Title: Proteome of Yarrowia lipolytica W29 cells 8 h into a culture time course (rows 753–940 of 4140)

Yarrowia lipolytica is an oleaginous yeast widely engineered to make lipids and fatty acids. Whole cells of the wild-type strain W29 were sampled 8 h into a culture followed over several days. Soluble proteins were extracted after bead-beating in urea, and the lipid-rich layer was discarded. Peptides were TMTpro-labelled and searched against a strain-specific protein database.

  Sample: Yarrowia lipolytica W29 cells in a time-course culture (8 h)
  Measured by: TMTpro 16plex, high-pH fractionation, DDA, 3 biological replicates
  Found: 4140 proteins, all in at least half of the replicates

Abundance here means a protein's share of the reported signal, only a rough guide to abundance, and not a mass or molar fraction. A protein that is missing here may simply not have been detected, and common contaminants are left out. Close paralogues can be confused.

  YALI_ATCC20460_C008470.1, Note:Similar to NUP60 Nucleoporin NUP60 (Saccharomyces cerevisiae (strain ATCC 204508 / S288c)); 0.035%
  YALI_ATCC20460_D006710.1; 0.035%
  YALI_ATCC20460_F009360.1, Note:Similar to MYCGRDRAFT_76805 Enoyl-CoA isomerase/hydratase MYCGRDRAFT_76805 (Zymoseptoria tritici (strain CBS 115943 / IPO323)); 0.035%
  YALI_ATCC20460_D010390.1, Note:Similar to Nipsnap1 Protein NipSnap homolog 1 (Mus musculus); 0.035%
  YALI_ATCC20460_A006090.1, Note:Similar to SCO3486 3,6-anhydro-alpha-L-galactose dehydrogenase (Streptomyces coelicolor (strain ATCC BAA-471 / A3(2) / M145)); 0.035%
  YALI_ATCC20460_F000260.1, Note:Protein of unknown function; 0.035%
  YALI_ATCC20460_B004020.1, Note:Similar to FPR1 FK506-binding protein 1 (Yarrowia lipolytica (strain CLIB 122 / E 150)); 0.035%
  YALI_ATCC20460_E002670.1, Note:Similar to LIP1 Lipase 1 (Yarrowia lipolytica (strain CLIB 122 / E 150)); 0.035%
  RVB1, Note:Similar to RVB1 RuvB-like helicase 1 (Yarrowia lipolytica (strain CLIB 122 / E 150)); 0.035%
  YALI_ATCC20460_E013470.1, Note:Similar to SIL1 Nucleotide exchange factor SIL1 (Yarrowia lipolytica (strain CLIB 122 / E 150)); 0.035%
  YALI_ATCC20460_B000710.1, Note:Similar to pip Proline iminopeptidase (Aeromonas sobria); 0.035%
  YALI_ATCC20460_B007020.1, Note:Similar to arc1 Actin-related protein 2/3 complex subunit 1 (Schizosaccharomyces pombe (strain 972 / ATCC 24843)); 0.035%
  YALI_ATCC20460_B009060.1, Note:Similar to RPN7 26S proteasome regulatory subunit RPN7 (Saccharomyces cerevisiae (strain ATCC 204508 / S288c)); 0.035%
  YALI_ATCC20460_F009450.1, Note:Protein of unknown function; 0.035%
  YALI_ATCC20460_A006010.1, Note:Similar to PRO1 Glutamate 5-kinase (Saccharomyces cerevisiae (strain ATCC 204508 / S288c)); 0.035%
  YALI_ATCC20460_D006940.1, Note:Similar to RPT6 26S proteasome regulatory subunit 8 homolog (Saccharomyces cerevisiae (strain ATCC 204508 / S288c)); 0.035%
  YALI_ATCC20460_C001120.1, Note:Similar to GCS1 ADP-ribosylation factor GTPase-activating protein GCS1 (Saccharomyces cerevisiae (strain ATCC 204508 / S288c)); 0.035%
  URA3, Note:Similar to URA3 Orotidine 5'-phosphate decarboxylase (Yarrowia lipolytica (strain CLIB 122 / E 150)); 0.035%
  YALI_ATCC20460_D005530.1, Note:Similar to SPCC794.11c ENTH domain-containing protein C794.11c (Schizosaccharomyces pombe (strain 972 / ATCC 24843)); 0.035%
  YALI_ATCC20460_D009590.1, Note:Similar to SEC7 ADP-ribosylation factor guanine nucleotide-exchange factor SEC7 (Saccharomyces cerevisiae (strain ATCC 204508 / S288c)); 0.035%
  YALI_ATCC20460_B008850.1, Note:Protein of unknown function; 0.035%
  YALI_ATCC20460_A004030.1, Note:Similar to CBC1 Nuclear cap-binding protein complex subunit 1 (Eremothecium gossypii (strain ATCC 10895 / CBS 109.51 / FGSC 9923 / NRRL Y-1056)); 0.035%
  YALI_ATCC20460_E005220.1, Note:Similar to SOR1 Sorbitol dehydrogenase 1 (Saccharomyces cerevisiae (strain ATCC 204508 / S288c)); 0.034%
  YALI_ATCC20460_B003620.1, Note:Similar to SPBC16G5.07c Uncharacterized protein C16G5.07c (Schizosaccharomyces pombe (strain 972 / ATCC 24843)); 0.034%
  YALI_ATCC20460_C008160.1, Note:Similar to MTS1 Sphingolipid C9-methyltransferase (Candida albicans (strain SC5314 / ATCC MYA-2876)); 0.034%
  YALI_ATCC20460_C007990.1, Note:Similar to spn2 Septin homolog spn2 (Schizosaccharomyces pombe (strain 972 / ATCC 24843)); 0.034%
  YALI_ATCC20460_B000540.1, Note:Similar to YME1 Mitochondrial inner membrane i-AAA protease supercomplex subunit YME1 (Saccharomyces cerevisiae (strain ATCC 204508 / S288c)); 0.034%
  YALI_ATCC20460_E001250.1, Note:Similar to SPAC890.06 Probable nucleoporin C890.06 (Schizosaccharomyces pombe (strain 972 / ATCC 24843)); 0.034%
  YALI_ATCC20460_E002440.1, Note:Similar to YALI0E05467g Probable thiopurine S-methyltransferase (Yarrowia lipolytica (strain CLIB 122 / E 150)); 0.034%
  YALI_ATCC20460_C005250.1, Note:Similar to DCP2 mRNA-decapping enzyme subunit 2 (Eremothecium gossypii (strain ATCC 10895 / CBS 109.51 / FGSC 9923 / NRRL Y-1056)); 0.034%
  YALI_ATCC20460_A003330.1, Note:Similar to YTA12 Mitochondrial inner membrane m-AAA protease component YTA12 (Saccharomyces cerevisiae (strain ATCC 204508 / S288c)); 0.034%
  YALI_ATCC20460_E008390.1, Note:Similar to YML6 Large ribosomal subunit protein uL4m (Saccharomyces cerevisiae (strain ATCC 204508 / S288c)); 0.034%
  YALI_ATCC20460_F005680.1, Note:Similar to NSR1 Nuclear localization sequence-binding protein (Saccharomyces cerevisiae (strain ATCC 204508 / S288c)); 0.034%
  YALI_ATCC20460_E002130.1, Note:Similar to PHB1 Prohibitin-1 (Colletotrichum higginsianum (strain IMI 349063)); 0.034%
  MRPL2, Note:Similar to MRPL2 Large ribosomal subunit protein bL27m (Yarrowia lipolytica (strain CLIB 122 / E 150)); 0.033%
  YALI_ATCC20460_C004790.1, Note:Similar to IPP1 Inorganic pyrophosphatase (Saccharomyces cerevisiae (strain ATCC 204508 / S288c)); 0.033%
  YALI_ATCC20460_A005060.1, Note:Similar to vps5 Vacuolar protein sorting-associated protein vps5 (Schizosaccharomyces pombe (strain 972 / ATCC 24843)); 0.033%
  MCA1, Note:Similar to MCA1 Metacaspase-1 (Yarrowia lipolytica (strain CLIB 122 / E 150)); 0.033%
  YALI_ATCC20460_F012480.1, Note:Similar to VPS1 Vacuolar protein sorting-associated protein 1 (Saccharomyces cerevisiae (strain ATCC 204508 / S288c)); 0.033%
  GLC3, Note:Similar to GLC3 1,4-alpha-glucan-branching enzyme (Yarrowia lipolytica (strain CLIB 122 / E 150)); 0.033%
  CAP1, Note:Similar to CAP1 F-actin-capping protein subunit alpha (Yarrowia lipolytica (strain CLIB 122 / E 150)); 0.033%
  YALI_ATCC20460_E006380.1, Note:Similar to glkA Glucokinase (Aspergillus niger); 0.033%
  YALI_ATCC20460_D001170.1, Note:Similar to ubp6 Ubiquitin carboxyl-terminal hydrolase 6 (Schizosaccharomyces pombe (strain 972 / ATCC 24843)); 0.033%
  YALI_ATCC20460_E011700.1, Note:Similar to SPAC6B12.04c Uncharacterized aminotransferase C6B12.04c (Schizosaccharomyces pombe (strain 972 / ATCC 24843)); 0.033%
  UBC12, Note:Similar to UBC12 NEDD8-conjugating enzyme UBC12 (Yarrowia lipolytica (strain CLIB 122 / E 150)); 0.033%
  YALI_ATCC20460_F012650.1, Note:Similar to tropI Hydrolase tropI (Talaromyces stipitatus (strain ATCC 10500 / CBS 375.48 / QM 6759 / NRRL 1006)); 0.033%
  YALI_ATCC20460_A000970.1, Note:Similar to menG Demethylmenaquinone methyltransferase (Paenarthrobacter aurescens (strain TC1)); 0.033%
  AIM34, Note:Similar to AIM34 Altered inheritance of mitochondria protein 34, mitochondrial (Yarrowia lipolytica (strain CLIB 122 / E 150)); 0.033%
  YALI_ATCC20460_F004210.1, Note:Similar to pkcA Protein kinase C (Aspergillus fumigatus (strain ATCC MYA-4609 / CBS 101355 / FGSC A1100 / Af293)); 0.033%
  YALI_ATCC20460_E009200.1, Note:Similar to SPAC13C5.04 Putative glutamine amidotransferase-like protein C13C5.04 (Schizosaccharomyces pombe (strain 972 / ATCC 24843)); 0.033%
  YALI_ATCC20460_E006450.1, Note:Similar to ssb1 Replication factor A protein 1 (Schizosaccharomyces pombe (strain 972 / ATCC 24843)); 0.033%
  YALI_ATCC20460_E005610.1; 0.033%
  YALI_ATCC20460_E009510.1; 0.033%
  YALI_ATCC20460_C006260.1, Note:Similar to RRB1 Ribosome assembly protein RRB1 (Saccharomyces cerevisiae (strain ATCC 204508 / S288c)); 0.033%
  YALI_ATCC20460_F004400.1, Note:Similar to DAO1 D-amino-acid oxidase (Candida boidinii); 0.033%
  YALI_ATCC20460_F005410.1, Note:Protein of unknown function; 0.033%
  YALI_ATCC20460_C001300.1, Note:Similar to 17.8 kDa class I heat shock protein (Daucus carota); 0.033%
  YALI_ATCC20460_A001200.1, Note:Similar to NOP4 Nucleolar protein 4 (Saccharomyces cerevisiae (strain ATCC 204508 / S288c)); 0.033%
  YALI_ATCC20460_A001240.1, Note:Similar to GAS3 Probable 1,3-beta-glucanosyltransferase GAS3 (Saccharomyces cerevisiae (strain ATCC 204508 / S288c)); 0.033%
  YALI_ATCC20460_B000680.1, Note:Protein of unknown function; 0.033%
  SCS2, Note:Similar to SCS2 Vesicle-associated membrane protein-associated protein SCS2 (Saccharomyces cerevisiae (strain ATCC 204508 / S288c)); 0.033%
  YALI_ATCC20460_F005170.1, Note:Similar to nat1 N-terminal acetyltransferase A complex subunit nat1 (Schizosaccharomyces pombe (strain 972 / ATCC 24843)); 0.033%
  YALI_ATCC20460_B007290.1, Note:Similar to TAF14 Transcription initiation factor TFIID subunit 14 (Saccharomyces cerevisiae (strain ATCC 204508 / S288c)); 0.032%
  nuhm; 0.032%
  YALI_ATCC20460_D002840.1, Note:Similar to TMA46 Translation machinery-associated protein 46 (Saccharomyces cerevisiae (strain ATCC 204508 / S288c)); 0.032%
  YALI_ATCC20460_E009350.1, Note:Similar to ARK1 Actin-regulating kinase 1 (Saccharomyces cerevisiae (strain ATCC 204508 / S288c)); 0.032%
  YALI_ATCC20460_D001740.1, Note:Similar to INM2 Inositol monophosphatase 2 (Saccharomyces cerevisiae (strain ATCC 204508 / S288c)); 0.032%
  YALI_ATCC20460_F006830.1, Note:Similar to DNM1 Dynamin-related protein DNM1 (Saccharomyces cerevisiae (strain ATCC 204508 / S288c)); 0.032%
  YALI_ATCC20460_C006820.1, Note:Similar to DDB_G0274527 Zinc-regulated GTPase metalloprotein activator 1 (Dictyostelium discoideum); 0.032%
  YALI_ATCC20460_E010240.1, Note:Similar to NRD1 Protein NRD1 (Saccharomyces cerevisiae (strain ATCC 204508 / S288c)); 0.032%
  YALI_ATCC20460_D011330.1, Note:Similar to KTR1 Alpha-1,2 mannosyltransferase KTR1 (Saccharomyces cerevisiae (strain ATCC 204508 / S288c)); 0.032%
  YALI_ATCC20460_E010950.1, Note:Similar to gtb1 Glucosidase 2 subunit beta (Schizosaccharomyces pombe (strain 972 / ATCC 24843)); 0.032%
  YALI_ATCC20460_B000170.1, Note:Similar to MET13 Methylenetetrahydrofolate reductase 2 (Saccharomyces cerevisiae (strain ATCC 204508 / S288c)); 0.032%
  YALI_ATCC20460_E010330.1, Note:Similar to YCF1 Metal resistance protein YCF1 (Saccharomyces cerevisiae (strain ATCC 204508 / S288c)); 0.032%
  YALI_ATCC20460_F002560.1, Note:Similar to LAP3 Cysteine proteinase 1, mitochondrial (Saccharomyces cerevisiae (strain JAY291)); 0.032%
  X325, Note:Similar to X325 Lytic polysaccharide monooxygenase-like protein X325 (Yarrowia lipolytica (strain CLIB 122 / E 150)); 0.032%
  YALI_ATCC20460_E006610.1, Note:Similar to PLB1 Lysophospholipase 1 (Candida glabrata (strain ATCC 2001 / BCRC 20586 / JCM 3761 / NBRC 0622 / NRRL Y-65 / CBS 138)); 0.032%
  YALI_ATCC20460_D007470.1, Note:Similar to alc-1 Allantoicase (Neurospora crassa (strain ATCC 24698 / 74-OR23-1A / CBS 708.71 / DSM 1257 / FGSC 987)); 0.032%
  YALI_ATCC20460_D003710.1, Note:Similar to rpn6 Probable 26S proteasome regulatory subunit rpn6 (Schizosaccharomyces pombe (strain 972 / ATCC 24843)); 0.032%
  YALI_ATCC20460_B002740.1, Note:Similar to PFY1 Profilin (Candida albicans); 0.031%
  YALI_ATCC20460_F004410.1, Note:Protein of unknown function; 0.031%
  IWS1, Note:Similar to IWS1 Transcription factor IWS1 (Yarrowia lipolytica (strain CLIB 122 / E 150)); 0.031%
  coq6, Note:Similar to COQ6 Ubiquinone biosynthesis monooxygenase COQ6, mitochondrial (Saccharomyces cerevisiae (strain ATCC 204508 / S288c)); 0.031%
  YALI_ATCC20460_F008770.1, Note:Similar to HEM2 Delta-aminolevulinic acid dehydratase (Candida glabrata (strain ATCC 2001 / BCRC 20586 / JCM 3761 / NBRC 0622 / NRRL Y-65 / CBS 138)); 0.031%
  YALI_ATCC20460_E003630.1, Note:Similar to PET123 Small ribosomal subunit protein mS26 (Saccharomyces cerevisiae (strain ATCC 204508 / S288c)); 0.031%
  YALI_ATCC20460_F009200.1, Note:Similar to AP1B1 AP-1 complex subunit beta-1 (Homo sapiens); 0.031%
  YALI_ATCC20460_B000470.1, Note:Similar to SPT6 Transcription elongation factor SPT6 (Debaryomyces hansenii (strain ATCC 36239 / CBS 767 / BCRC 21394 / JCM 1990 / NBRC 0083 / IGC 2968)); 0.031%
  MZM1, Note:Similar to MZM1 Mitochondrial zinc maintenance protein 1, mitochondrial (Yarrowia lipolytica (strain CLIB 122 / E 150)); 0.031%
  YALI_ATCC20460_B006810.1, Note:Similar to RFC1 Replication factor C subunit 1 (Saccharomyces cerevisiae (strain ATCC 204508 / S288c)); 0.031%
  YALI_ATCC20460_F006160.1, Note:Similar to RPS30 Small ribosomal subunit protein eS30 (Candida albicans (strain SC5314 / ATCC MYA-2876)); 0.031%
  ARX1, Note:Similar to ARX1 Probable metalloprotease ARX1 (Yarrowia lipolytica (strain CLIB 122 / E 150)); 0.031%
  YALI_ATCC20460_A002440.1, Note:Similar to bimG Serine/threonine-protein phosphatase PP1 (Emericella nidulans (strain FGSC A4 / ATCC 38163 / CBS 112.46 / NRRL 194 / M139)); 0.031%
  YALI_ATCC20460_C007240.1, Note:Similar to SOL1 6-phosphogluconolactonase-like protein 1 (Saccharomyces cerevisiae (strain ATCC 204508 / S288c)); 0.031%
  YALI_ATCC20460_F002830.1, Note:Similar to SER1 Phosphoserine aminotransferase (Saccharomyces cerevisiae (strain ATCC 204508 / S288c)); 0.031%
  YALI_ATCC20460_C004010.1, Note:Similar to PYRAB12510 RutC family protein PYRAB12510 (Pyrococcus abyssi (strain GE5 / Orsay)); 0.031%
  SRP54, Note:Similar to SRP54 Signal recognition particle subunit SRP54 (Yarrowia lipolytica (strain CLIB 122 / E 150)); 0.031%
  YALI_ATCC20460_C006780.1, Note:Similar to GSH2 Glutathione synthetase GSH2 (Saccharomyces cerevisiae (strain ATCC 204508 / S288c)); 0.031%
  YALI_ATCC20460_D001010.1, Note:Similar to ILV1 Threonine dehydratase, mitochondrial (Blastobotrys adeninivorans); 0.031%
  AAC2, Note:Similar to PET9 ADP,ATP carrier protein 2 (Saccharomyces cerevisiae (strain ATCC 204508 / S288c)); 0.031%
  YALI_ATCC20460_D009740.1, Note:Similar to Dbt Lipoamide acyltransferase component of branched-chain alpha-keto acid dehydrogenase complex, mitochondrial (Mus musculus); 0.031%
  YALI_ATCC20460_F002430.1, Note:Similar to ERG19 Diphosphomevalonate decarboxylase ERG19 (Gibberella zeae (strain ATCC MYA-4620 / CBS 123657 / FGSC 9075 / NRRL 31084 / PH-1)); 0.031%
  END3, Note:Similar to END3 Actin cytoskeleton-regulatory complex protein END3 (Yarrowia lipolytica (strain CLIB 122 / E 150)); 0.031%
  YALI_ATCC20460_E004530.1, Note:Protein of unknown function; 0.031%
  YALI_ATCC20460_F010510.1, Note:Similar to YKL033W-A Probable pseudouridine-5'-phosphatase YKL033W-A (Saccharomyces cerevisiae (strain ATCC 204508 / S288c)); 0.031%
  YALI_ATCC20460_F011350.1, Note:Similar to PEP4 Saccharopepsin (Saccharomyces cerevisiae (strain ATCC 204508 / S288c)); 0.031%
  YALI_ATCC20460_C004610.1, Note:Similar to hhfB Histone H4.2 (Emericella nidulans (strain FGSC A4 / ATCC 38163 / CBS 112.46 / NRRL 194 / M139)); 0.031%
  YALI_ATCC20460_F011940.1, Note:Similar to rpn3 Probable 26S proteasome regulatory subunit rpn3 (Schizosaccharomyces pombe (strain 972 / ATCC 24843)); 0.031%
  YALI_ATCC20460_D011100.1, Note:Similar to ned1 Nuclear elongation and deformation protein 1 (Schizosaccharomyces pombe (strain 972 / ATCC 24843)); 0.031%
  YALI_ATCC20460_B008700.1, Note:Protein of unknown function; 0.031%
  YALI_ATCC20460_E000200.1, Note:Similar to ALD4 Potassium-activated aldehyde dehydrogenase, mitochondrial (Saccharomyces cerevisiae (strain ATCC 204508 / S288c)); 0.031%
  YALI_ATCC20460_F009380.1, Note:Similar to SKG3 Protein SKG3 (Saccharomyces cerevisiae (strain ATCC 204508 / S288c)); 0.031%
  YALI_ATCC20460_D002820.1, Note:Similar to glo2 Probable hydroxyacylglutathione hydrolase glo2 (Schizosaccharomyces pombe (strain 972 / ATCC 24843)); 0.031%
  YALI_ATCC20460_E002340.1, Note:Similar to VPS10 Vacuolar protein sorting/targeting protein 10 (Paracoccidioides brasiliensis (strain Pb03)); 0.031%
  YALI_ATCC20460_E003820.1, Note:Protein of unknown function; 0.031%
  YALI_ATCC20460_A000760.1, Note:Similar to RGD1 RHO GTPase-activating protein RGD1 (Saccharomyces cerevisiae (strain ATCC 204508 / S288c)); 0.031%
  YALI_ATCC20460_C002450.1, Note:Similar to TMA10 Translation machinery-associated protein 10 (Saccharomyces cerevisiae (strain ATCC 204508 / S288c)); 0.031%
  YALI_ATCC20460_C007180.1, Note:Similar to COY1 Protein CASP (Saccharomyces cerevisiae (strain ATCC 204508 / S288c)); 0.031%
  YALI_ATCC20460_B005630.1, Note:Similar to BGL1 Beta-glucosidase 1 (Saccharomycopsis fibuligera); 0.031%
  YALI_ATCC20460_C009180.1, Note:Similar to SEC17 Vesicular-fusion protein SEC17 (Komagataella phaffii (strain GS115 / ATCC 20864)); 0.03%
  YALI_ATCC20460_B001960.1, Note:Similar to LAP1 Leucine aminopeptidase 1 (Leptosphaeria maculans (strain JN3 / isolate v23.1.3 / race Av1-4-5-6-7-8)); 0.03%
  YALI_ATCC20460_D003460.1, Note:Similar to RSM24 Small ribosomal subunit protein mS35 (Saccharomyces cerevisiae (strain ATCC 204508 / S288c)); 0.03%
  YALI_ATCC20460_D010810.1, Note:Similar to SIN3 Transcriptional regulatory protein SIN3 (Saccharomyces cerevisiae (strain ATCC 204508 / S288c)); 0.03%
  YALI_ATCC20460_D008010.1, Note:Similar to CAND2 Cullin-associated NEDD8-dissociated protein 2 (Homo sapiens); 0.03%
  YALI_ATCC20460_D007040.1, Note:Similar to arsC Arsenate reductase (Neisseria meningitidis serogroup A / serotype 4A (strain DSM 15465 / Z2491)); 0.03%
  nugm, Note:Similar to ALI1 NADH dehydrogenase [ubiquinone] iron-sulfur protein 3, mitochondrial (Candida albicans (strain SC5314 / ATCC MYA-2876)); 0.03%
  YALI_ATCC20460_B008610.1, Note:Similar to APE3 Aminopeptidase Y (Saccharomyces cerevisiae (strain ATCC 204508 / S288c)); 0.03%
  YALI_ATCC20460_E004180.1, Note:Similar to Rsl1d1 Ribosomal L1 domain-containing protein 1 (Mus musculus); 0.03%
  YALI_ATCC20460_F002180.1, Note:Similar to bkdB 2-oxoisovalerate dehydrogenase subunit beta, mitochondrial (Dictyostelium discoideum); 0.03%
  RRF1, Note:Similar to RRF1 Ribosome-recycling factor, mitochondrial (Yarrowia lipolytica (strain CLIB 122 / E 150)); 0.03%
  YALI_ATCC20460_B003420.1, Note:Similar to WRS1 Tryptophan--tRNA ligase, cytoplasmic (Saccharomyces cerevisiae (strain ATCC 204508 / S288c)); 0.03%
  YALI_ATCC20460_A000510.1, Note:Similar to nuo14.8 NADH-ubiquinone oxidoreductase 14.8 kDa subunit (Neurospora crassa (strain ATCC 24698 / 74-OR23-1A / CBS 708.71 / DSM 1257 / FGSC 987)); 0.03%
  YALI_ATCC20460_D001060.1; 0.03%
  YALI_ATCC20460_E008480.1, Note:Similar to DAK Dihydroxyacetone kinase (Pichia angusta); 0.03%
  YALI_ATCC20460_F000940.1, Note:Similar to arf1 ADP-ribosylation factor 1 (Schizosaccharomyces pombe (strain 972 / ATCC 24843)); 0.03%
  YALI_ATCC20460_F000760.1, Note:Similar to kap104 Importin subunit beta-2 (Schizosaccharomyces pombe (strain 972 / ATCC 24843)); 0.03%
  YALI_ATCC20460_E010220.1, Note:Similar to MRPL17 Large ribosomal subunit protein mL46 (Saccharomyces cerevisiae (strain ATCC 204508 / S288c)); 0.03%
  YALI_ATCC20460_F004000.1, Note:Similar to uaZ Uricase (Aspergillus flavus); 0.03%
  YALI_ATCC20460_E003380.1, Note:Similar to CREA DNA-binding protein creA (Cochliobolus carbonum); 0.03%
  YALI_ATCC20460_C004460.1, Note:Similar to VTC4 Vacuolar transporter chaperone complex subunit 4 (Saccharomyces cerevisiae (strain ATCC 204508 / S288c)); 0.03%
  LIA1, Note:Similar to LIA1 Deoxyhypusine hydroxylase (Yarrowia lipolytica (strain CLIB 122 / E 150)); 0.03%
  YALI_ATCC20460_F001560.1, Note:Similar to COX5A Cytochrome c oxidase subunit 5A, mitochondrial (Saccharomyces cerevisiae (strain ATCC 204508 / S288c)); 0.03%
  YALI_ATCC20460_E001140.1, Note:Similar to OXP1 5-oxoprolinase (Saccharomyces cerevisiae (strain ATCC 204508 / S288c)); 0.03%
  YALI_ATCC20460_A001040.1, Note:Similar to RIP1 Cytochrome b-c1 complex subunit Rieske, mitochondrial (Candida albicans (strain SC5314 / ATCC MYA-2876)); 0.03%
  YALI_ATCC20460_D003170.1, Note:Similar to kapC Putative transcription factor kapC (Aspergillus niger (strain ATCC MYA-4892 / CBS 513.88 / FGSC A1513)); 0.03%
  YALI_ATCC20460_E007660.1, Note:Similar to MAE1 NAD-dependent malic enzyme, mitochondrial (Saccharomyces cerevisiae (strain ATCC 204508 / S288c)); 0.03%
  RTC5, Note:Similar to RTC5 Restriction of telomere capping protein 5 (Yarrowia lipolytica (strain CLIB 122 / E 150)); 0.03%
  YALI_ATCC20460_F002960.1, Note:Protein of unknown function; 0.03%
  YALI_ATCC20460_C005100.1, Note:Similar to gpt1 UDP-glucose:glycoprotein glucosyltransferase (Schizosaccharomyces pombe (strain 972 / ATCC 24843)); 0.03%
  YALI_ATCC20460_C008360.1, Note:Similar to HSP31 Glutathione-independent glyoxalase HSP31 (Saccharomyces cerevisiae (strain ATCC 204508 / S288c)); 0.03%
  YALI_ATCC20460_E004310.1, Note:Protein of unknown function; 0.03%
  YALI_ATCC20460_B009420.1, Note:Similar to CIMG_00151 Putative 4-hydroxy-2-oxoglutarate aldolase, mitochondrial (Coccidioides immitis (strain RS)); 0.029%
  URA5, Note:Similar to URA5 Orotate phosphoribosyltransferase (Yarrowia lipolytica (strain CLIB 122 / E 150)); 0.029%
  YALI_ATCC20460_A005550.1, Note:Similar to ERG5 C-22 sterol desaturase ERG5 (Saccharomyces cerevisiae (strain ATCC 204508 / S288c)); 0.029%
  YALI_ATCC20460_F007500.1, Note:Similar to SNQ2 Protein SNQ2 (Saccharomyces cerevisiae (strain ATCC 204508 / S288c)); 0.029%
  YALI_ATCC20460_F003820.1, Note:Similar to cyt-19 ATP-dependent RNA helicase cyt-19, mitochondrial (Neurospora crassa (strain ATCC 24698 / 74-OR23-1A / CBS 708.71 / DSM 1257 / FGSC 987)); 0.029%
  LSM4, Note:Similar to LSM4 U6 snRNA-associated Sm-like protein LSm4 (Bos taurus); 0.029%
  YALI_ATCC20460_A005440.1, Note:Protein of unknown function; 0.029%
  YALI_ATCC20460_E005230.1, Note:Similar to Zng1 Zinc-regulated GTPase metalloprotein activator 1 (Rattus norvegicus); 0.029%
  YALI_ATCC20460_D004590.1, Note:Similar to lub1 Ubiquitin homeostasis protein lub1 (Schizosaccharomyces pombe (strain 972 / ATCC 24843)); 0.029%
  YALI_ATCC20460_D003270.1, Note:Similar to SPAC922.07c Putative aldehyde dehydrogenase-like protein C922.07c (Schizosaccharomyces pombe (strain 972 / ATCC 24843)); 0.029%
  YALI_ATCC20460_F005440.1, Note:Similar to EXOC6B Exocyst complex component 6B (Homo sapiens); 0.029%
  YALI_ATCC20460_C005620.1, Note:Similar to GGC1 Mitochondrial GTP/GDP carrier protein 1 (Saccharomyces cerevisiae (strain ATCC 204508 / S288c)); 0.029%
  YALI_ATCC20460_E003030.1, Note:Protein of unknown function; 0.029%
  YALI_ATCC20460_D005250.1, Note:Similar to Hao1 2-Hydroxyacid oxidase 1 (Rattus norvegicus); 0.029%
  LYC1, Note:Similar to LYC1 Lysine acetyltransferase (Yarrowia lipolytica (strain CLIB 122 / E 150)); 0.029%
  YALI_ATCC20460_F006680.1, Note:Similar to YALI0F16005g Eukaryotic translation initiation factor 3 subunit H (Yarrowia lipolytica (strain CLIB 122 / E 150)); 0.029%
  YALI_ATCC20460_B002710.1, Note:Similar to LEO1 RNA polymerase-associated protein LEO1 (Saccharomyces cerevisiae (strain ATCC 204508 / S288c)); 0.029%
  YALI_ATCC20460_F000230.1, Note:Similar to STE20 Serine/threonine-protein kinase STE20 (Yarrowia lipolytica (strain CLIB 122 / E 150)); 0.029%
  YALI_ATCC20460_F004550.1, Note:Similar to MGM1 Dynamin-like GTPase MGM1, mitochondrial (Chaetomium thermophilum (strain DSM 1495 / CBS 144.50 / IMI 039719)); 0.029%
  YALI_ATCC20460_E001670.1, Note:Protein of unknown function; 0.029%
  CHO2, Note:Similar to CHO2 Phosphatidylethanolamine N-methyltransferase (Yarrowia lipolytica (strain CLIB 122 / E 150)); 0.029%
  YALI_ATCC20460_C008650.1, Note:Similar to PcEST Lovastatin esterase (Penicillium rubens (strain ATCC 28089 / DSM 1075 / NRRL 1951 / Wisconsin 54-1255)); 0.029%
  YALI_ATCC20460_D005120.1, Note:Similar to GRP2 Putative NADPH-dependent methylglyoxal reductase GRP2 (Candida albicans (strain SC5314 / ATCC MYA-2876)); 0.029%
  YALI_ATCC20460_B007160.1, Note:Similar to mrpl8 Large ribosomal subunit protein bL17m (Schizosaccharomyces pombe (strain 972 / ATCC 24843)); 0.029%
  YALI_ATCC20460_D003900.1, Note:Similar to fc-sdr Short-chain dehydrogenase/reductase (Phomopsis amygdali); 0.029%
  YALI_ATCC20460_B005700.1, Note:Similar to MET12 Methylenetetrahydrofolate reductase 1 (Saccharomyces cerevisiae (strain ATCC 204508 / S288c)); 0.029%
  YALI_ATCC20460_F001400.1, Note:Similar to COX13 Cytochrome c oxidase subunit 13, mitochondrial (Saccharomyces cerevisiae (strain ATCC 204508 / S288c)); 0.028%
  YALI_ATCC20460_F005620.2, Note:Similar to myo2 Myosin type-2 heavy chain 1 (Schizosaccharomyces pombe (strain 972 / ATCC 24843)); 0.028%
  YALI_ATCC20460_D000060.1, Note:Protein of unknown function; 0.028%
  YALI_ATCC20460_D010270.1, Note:Similar to POB3 FACT complex subunit POB3 (Yarrowia lipolytica (strain CLIB 122 / E 150)); 0.028%
  YALI_ATCC20460_B002870.1, Note:Similar to Hbs1l HBS1-like protein (Mus musculus); 0.028%
  YALI_ATCC20460_D006050.1, Note:Similar to CIMG_04084 Ornithine carbamoyltransferase, mitochondrial (Coccidioides immitis (strain RS)); 0.028%
  YALI_ATCC20460_D004640.1, Note:Protein of unknown function; 0.028%
  YALI_ATCC20460_A002320.1, Note:Similar to Ech1 Delta(3,5)-Delta(2,4)-dienoyl-CoA isomerase, mitochondrial (Mus musculus); 0.028%
  YALI_ATCC20460_D006590.1, Note:Similar to rhp23 UV excision repair protein rhp23 (Schizosaccharomyces pombe (strain 972 / ATCC 24843)); 0.028%
  SAR1, Note:Similar to SAR1 Small COPII coat GTPase SAR1 (Yarrowia lipolytica (strain CLIB 122 / E 150)); 0.028%
  YALI_ATCC20460_D005970.1, Note:Similar to RAB11B Ras-related protein Rab-11B (Bos taurus); 0.028%
  PEX6, Note:Similar to PEX6 Peroxisomal ATPase PEX6 (Yarrowia lipolytica (strain CLIB 122 / E 150)); 0.028%